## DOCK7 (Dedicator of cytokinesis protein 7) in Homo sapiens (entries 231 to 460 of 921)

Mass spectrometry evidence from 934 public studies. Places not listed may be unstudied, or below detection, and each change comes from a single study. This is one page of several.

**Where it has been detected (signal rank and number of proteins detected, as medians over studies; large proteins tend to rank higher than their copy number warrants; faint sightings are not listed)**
kidney cortex | #1900 of 6200 (1 study)
MIA PaCa-2 cells | #1900 of 6100 (8 studies, middle half 980 to 3100)
exocrine pancreas parenchyma | #1900 of 5900 (1 study)
bronchial epithelial cells (Homo sapiens with Severe acute respiratory syndrome-related coronavirus) | #1800 of 5400 (1 study)
prefrontal cortex | #2200 of 8500 (1 study)
KARPAS-45 cells | #1400 of 3400 (1 study)
LS1034 cells | #2200 of 7900 (1 study)
92-1 cells | #1300 of 2900 (1 study)
bronchial epithelial cells (Homo sapiens with Severe acute respiratory syndrome coronavirus 2) | #1800 of 5400 (1 study)
cerebral organoids | #1900 of 5700 (8 studies, middle half 1300 to 2400)
RD cells | #2200 of 7700 (2 studies, 1500 to 2800)
HD-MB03 cells | #1600 of 4300 (2 studies, 440 to 2800)
U2OS cells | #1700 of 5000 (19 studies, middle half 1400 to 2400)
AC16 cells (Homo sapiens with Severe acute respiratory syndrome coronavirus 2) | #1600 of 4400 (1 study)
brain | #1900 of 5700 (2 studies, 1300 to 2400)
bone marrow mesenchymal stromal cells | #1700 of 4800 (2 studies, 1200 to 2300)
SK-MEL-147 cells | #2200 of 8000 (1 study)
MCF-7 cells | #2000 of 6400 (20 studies, middle half 1700 to 3200)
A549 cells (Homo sapiens with Influenza A virus) | #2100 of 7100 (4 studies, 1100 to 3600)
CHP-212 cells | #1100 of 1900 (1 study)
NCH82 cells | #1300 of 2600 (1 study)
liver spheroids | #2000 of 5900 (1 study)
KGN cells | #1600 of 4100 (3 studies, 1300 to 2200)
brain endothelial cells | #2400 of 8500 (1 study)
A1847 cells | #1700 of 4400 (1 study)
monocyte-derived macrophages | #1900 of 5700 (6 studies, 590 to 3700)
gastric cancer cell lines | #2200 of 7500 (1 study)
keratinocytes | #1600 of 4000 (5 studies, 490 to 2600)
LNCaP cells | #2000 of 6000 (7 studies, 520 to 3300)
breast cell lines | #1200 of 2300 (1 study)
JHOC-5 cells | #2100 of 6900 (2 studies, 1800 to 2400)
HPNE cells | #1800 of 4900 (1 study)
hippocampal graft (Homo sapiens with Mus musculus) | #2300 of 7600 (1 study)
liver sinusoidal endothelial cells | #2200 of 6800 (1 study)
lung endothelial cells | #2400 of 8500 (1 study)
A549 cells (Homo sapiens with Severe acute respiratory syndrome coronavirus 2) | #2000 of 6000 (2 studies, 1400 to 2600)
MCF7 and T47D cells | #2300 of 7400 (1 study)
Calu-3 cells (Homo sapiens with Severe acute respiratory syndrome coronavirus 2) | #2300 of 7400 (4 studies, 1100 to 4200)
iPSC-derived cardioids | #1800 of 4600 (1 study)
pheochromocytoma cells | #1600 of 3600 (1 study)
HFF-1 cells | #1900 of 5400 (3 studies, 780 to 2500)
HCT116 cells | #2000 of 5900 (26 studies, middle half 1500 to 2600)
platelets | #1600 of 3500 (4 studies, 880 to 2100)
HBLAK cells | #1300 of 2400 (1 study)
Ewing sarcoma xenograft tumors (Homo sapiens with Mus musculus) | #2000 of 5600 (1 study)
SW1990 cells | #2200 of 7000 (1 study)
HEK293T cells | #2000 of 5500 (41 studies, middle half 1400 to 2500)
A375 cells | #2100 of 6000 (13 studies, middle half 1600 to 2500)
SK-BR-3 cells | #2000 of 5700 (2 studies, 1300 to 2700)
OMM2.5 cells | #1600 of 3400 (1 study)
Expi293F cells | #1600 of 3400 (1 study)
HEK293 cells | #2200 of 6800 (37 studies, middle half 1600 to 2700)
22Rv1 cells | #2200 of 6300 (4 studies, 900 to 2500)
stem cell-derived cerebral organoids | #2000 of 5600 (1 study)
HFF-1 cells (Homo sapiens with Monkeypox virus) | #1500 of 3000 (1 study)
myoblasts | #1600 of 3400 (1 study)
ovarian tumor | #2300 of 7300 (3 studies, 2000 to 3800)
cultured cancer cells | #2500 of 8300 (1 study)
DAOY cells | #2100 of 5900 (2 studies, 1800 to 2400)
aortic endothelial cells | #2500 of 8600 (1 study)
iPSC-derived endothelial cells | #2300 of 6700 (1 study)
myoblasts (Homo sapiens with Zika virus) | #1600 of 3300 (1 study)
TT cells | #2500 of 8100 (1 study)
OKF6/TERT1 cells | #1800 of 4100 (1 study)
colorectal cancer organoids | #2200 of 6300 (2 studies, 1900 to 2500)
H1299 cells | #2400 of 7300 (3 studies, 1500 to 3100)
low-grade serous ovarian carcinoma cell lines | #2100 of 5500 (1 study)
HSMM-C3 cells | #1800 of 4100 (1 study)
foreskin fibroblasts | #1500 of 3000 (3 studies, 590 to 1600)
skeletal muscle fibers | #1500 of 2800 (2 studies, 960 to 2000)
NT2-D1 cells | #1900 of 4800 (1 study)
cortical plate | #1400 of 2600 (1 study)
amnion | #1300 of 2100 (1 study)
NCI-H660 cells | #2700 of 9500 (1 study)
neural progenitor cells | #2400 of 7300 (3 studies, 2400 to 3400)
RMG-1 cells | #1400 of 2500 (1 study)
JJN-3 cells | #2600 of 8400 (1 study)
kidney endothelial cells | #2600 of 8500 (1 study)
AGS cells | #2100 of 5300 (3 studies, 1700 to 2600)
ChiPS4 cells | #1800 of 3900 (1 study)
A431/CCKBR cells | #1700 of 3500 (1 study)
neuroblastoma cells | #1500 of 2700 (2 studies, 680 to 2300)
trophoblast stem cells | #2100 of 5200 (2 studies, 1200 to 2900)
143B cells | #1900 of 4500 (1 study)
articular chondrocytes | #2400 of 7200 (1 study)
HEK293T cells (Homo sapiens with Severe acute respiratory syndrome coronavirus 2) | #2100 of 5200 (1 study)
skeletal muscle myotubes | #1700 of 3400 (2 studies, 900 to 2500)
SK-OV-3 cells | #1900 of 4400 (4 studies, 740 to 2000)
hepatic progenitor cells | #1700 of 3400 (1 study)
triple-negative breast cancer cells | #1400 of 2300 (1 study)
DLD-1 cells | #2300 of 6600 (5 studies, 670 to 3800)
aortic smooth muscle cells | #2100 of 5300 (1 study)
macrophages | #1700 of 3600 (2 studies, 1600 to 1900)
pancreatic stroma | #2100 of 5300 (1 study)
diffuse intrinsic pontine glioma cells | #1800 of 3800 (1 study)
pancreatic stellate cells | #1900 of 4200 (1 study)
dermal microvascular endothelial cells | #2400 of 6700 (2 studies, 2200 to 2600)
pericytes | #2400 of 6500 (1 study)
A549 cells | #2400 of 6900 (21 studies, middle half 1800 to 3300)
NIH:OVCAR-3 cells | #2100 of 4900 (1 study)
hepatocyte-like cells | #1700 of 3300 (1 study)
OV81.2 cells | #2500 of 7200 (1 study)
QBI-293 cells | #2500 of 7000 (1 study)
pleura | #2200 of 5500 (1 study)
Flp-In T-REx 293 cells | #2700 of 8300 (1 study)
craniopharyngioma | #1800 of 3600 (1 study)
NCI-H838 cells | #1700 of 3100 (1 study)
Ewing sarcoma cells | #2500 of 7300 (1 study)
stem cell-derived cardiomyocyte aggregates | #1900 of 4000 (1 study)
kidney tubules | #2100 of 5000 (1 study)
liver endothelial cells | #2700 of 8400 (1 study)
induced pluripotent stem cells | #2600 of 7700 (15 studies, middle half 1900 to 2900)
BJ fibroblasts | #1500 of 2500 (1 study)
NCI-H929 cells | #2800 of 8500 (1 study)
blood outgrowth endothelial cells | #2800 of 8300 (1 study)
SU-DIPGXIII cells | #1500 of 2600 (1 study)
SW620 cells | #2500 of 6700 (4 studies, 1400 to 3000)
colon goblet cells | #2500 of 6800 (1 study)
CaOV3 cells | #2200 of 5000 (1 study)
honeycomb cyst airway | #1800 of 3500 (1 study)
PC-3 cells | #2300 of 5800 (10 studies, middle half 1800 to 2500)
OE19 cells | #1700 of 3200 (1 study)
exocrine pancreas | #2300 of 5800 (2 studies, 1600 to 3000)
blood platelets | #1900 of 3700 (2 studies, 1700 to 2000)
AC16 cells | #2500 of 6500 (2 studies, 2200 to 2800)
gingival fibroblasts (Homo sapiens with Human alphaherpesvirus 1) | #2200 of 5200 (1 study)
MFM223 and MDA-MB-231 cells | #2600 of 6900 (1 study)
iPSC-derived podocytes | #1800 of 3400 (1 study)
high-grade glioma | #2100 of 4600 (1 study)
teratoma | #1800 of 3400 (1 study)
BLM cells | #2800 of 7700 (1 study)
heart left ventricle | #2300 of 5500 (3 studies, 660 to 3000)
OVSAHO cells | #2200 of 5000 (1 study)
HCT-15 cells | #2300 of 5400 (1 study)
HEK293 Flp-In cells | #2900 of 8400 (1 study)
LN-229 cells | #1700 of 2900 (1 study)
neural stem cells | #2900 of 8400 (2 studies, 2300 to 3500)
esophagus | #2400 of 5900 (2 studies, 2100 to 2800)
differentiated neural progenitor cells | #2500 of 5900 (1 study)
pericytes (Homo sapiens with Human immunodeficiency virus 1 with Severe acute respiratory syndrome coronavirus 2) | #2600 of 6500 (1 study)
SW1463 cells | #3000 of 8600 (1 study)
PNT1A cells | #2300 of 5300 (1 study)
RT-112 cells | #1600 of 2600 (1 study)
EGI-1 cells | #2400 of 5800 (1 study)
prostate cancer cells | #2900 of 8400 (2 studies, 2500 to 3300)
SK-MEL-2 cells | #2600 of 6600 (1 study)
pericytes (Homo sapiens with Severe acute respiratory syndrome coronavirus 2) | #2600 of 6500 (1 study)
cardiac fibroblasts | #1600 of 2400 (1 study)
AML cells | #2500 of 6000 (1 study)
stem cell-derived islets | #2200 of 4700 (1 study)
HFF cells infected with parasites (Toxoplasma gondii with Homo sapiens) | #2100 of 4000 (1 study)
olfactory neuroepithelial cells | #1800 of 2900 (1 study)
skin | #2300 of 4700 (5 studies, 1500 to 2600)
Kasumi-1 cells | #2200 of 4500 (3 studies, 2100 to 2400)
cholangiocytes | #2900 of 7500 (1 study)
urothelial tumor cells | #2000 of 3700 (1 study)
KM12 cells | #2500 of 5500 (2 studies, 2200 to 2700)
hCMEC/D3 cells | #2500 of 5500 (2 studies, 1800 to 3100)
LP-1 cells | #3000 of 8100 (1 study)
WI-38 cells | #1700 of 2500 (1 study)
HBEC3-KT cells | #2300 of 4600 (1 study)
myotubes | #2300 of 4800 (1 study)
iPSC-derived cardiomyocytes | #2600 of 6200 (5 studies, 2100 to 3600)
Panc-1 cells | #2700 of 6600 (5 studies, 780 to 3400)
white matter | #2800 of 6900 (1 study)
transplanted colon organoids | #2300 of 4700 (1 study)
cerebellum | #2100 of 3900 (1 study)
OVCAR-3 cells | #3100 of 8700 (2 studies, 2800 to 3500)
SK-N-SH cells (Homo sapiens with West Nile virus) | #1900 of 3200 (1 study)
T-REx-293 cells | #2800 of 7100 (2 studies, 2000 to 3600)
HUVEC | #2700 of 6500 (5 studies, 2300 to 3500)
cardiac endothelial cells | #3100 of 8400 (1 study)
OVCAR-8 cells | #2600 of 6000 (1 study)
ME-1 cells | #2600 of 5800 (1 study)
LM3 cells | #2500 of 5300 (1 study)
SK-N-SH cells (Homo sapiens with Japanese encephalitis virus) | #1900 of 3200 (1 study)
LUHMES cells | #2300 of 4700 (2 studies, 1800 to 2800)
BE(2)-C cells | #2900 of 7400 (1 study)
IMR-32 cells | #1900 of 3200 (1 study)
PC-3 and PC-3M cells | #1800 of 2600 (1 study)
circulating osteoprogenitor cells | #1800 of 2900 (1 study)
Caco-2 cells (Homo sapiens with Severe acute respiratory syndrome coronavirus 2) | #2500 of 5100 (4 studies, 1100 to 2900)
patient-derived tumoroids | #2800 of 6600 (1 study)
liver metastasis | #2900 of 7000 (1 study)
H460 cells | #2800 of 6500 (1 study)
BT-474 cells | #2700 of 5800 (4 studies, 1600 to 4300)
lung tumor | #2400 of 4700 (3 studies, 2300 to 3600)
umbilical vein endothelial cells | #2800 of 6500 (1 study)
Huh1 cells | #2700 of 5900 (2 studies, 1300 to 4000)
skin tumor | #2800 of 6500 (1 study)
coronary artery smooth muscle cells | #2200 of 3800 (1 study)
Huh7 xenograft tumor (Homo sapiens with Mus musculus) | #2300 of 4400 (1 study)
CD4+ CAR-T cells | #2500 of 5100 (1 study)
EBC-1 cells | #2900 of 7100 (1 study)
KM12SM cells | #2900 of 6700 (1 study)
kidney | #2500 of 5200 (2 studies, 2400 to 2600)
HepAD38 cells | #2300 of 4400 (1 study)
H9 embryonic stem cells | #2400 of 4600 (1 study)
SK-N-SH cells | #2000 of 3300 (1 study)
KM12C cells | #2900 of 6800 (1 study)
AMO-1 cells | #1800 of 2600 (1 study)
frontal lobe | #1900 of 2900 (1 study)
WPMY-1 cells | #2000 of 3100 (1 study)
iPSC-derived macrophages | #2900 of 6400 (2 studies, 2300 to 3500)
subcutaneous adipose tissue | #2300 of 3900 (1 study)
telencephalic organoids | #2800 of 5900 (1 study)
Capan-2 cells | #2500 of 4900 (1 study)
SKM-1 cells | #2800 of 6000 (1 study)
Merkel cell carcinoma xenograft tumor (Homo sapiens with Mus musculus) | #3700 of 11000 (1 study)
MOLT-4 cells | #2700 of 5600 (2 studies, 1600 to 3800)
IGROV1 cells | #2600 of 5200 (1 study)
HepG2 cells | #2900 of 6200 (19 studies, middle half 1600 to 3200)
DU145 cells | #2900 of 6200 (2 studies, 2700 to 3000)
SW48 cells | #2100 of 3400 (1 study)
SW480 and SW620 cells | #2200 of 3700 (1 study)
PL-21 cells | #2800 of 5700 (1 study)
patient-derived glioblastoma cells | #2300 of 4100 (1 study)
KG-1 cells | #2800 of 6000 (1 study)
Flp-In 293 cells | #3200 of 7700 (1 study)
colon mucosa | #2600 of 4900 (1 study)
intestinal organoid monolayers (Homo sapiens with microbial community) | #2900 of 6300 (1 study)
RCC4 cells | #2900 of 6300 (1 study)
lung | #2800 of 5800 (5 studies, 1300 to 3900)
occipital artery | #2400 of 4200 (1 study)
H4 neuroglioma cells | #2200 of 3500 (1 study)
MM.1S cells | #3200 of 7600 (2 studies, 2200 to 4300)
Caco-2 cells | #2700 of 5200 (5 studies, 2500 to 3800)
limbal epithelial stem cells | #2400 of 4100 (1 study)
glioblastoma tumor | #2100 of 3100 (1 study)
NCI-H2030 cells | #2800 of 5600 (2 studies, 2200 to 3400)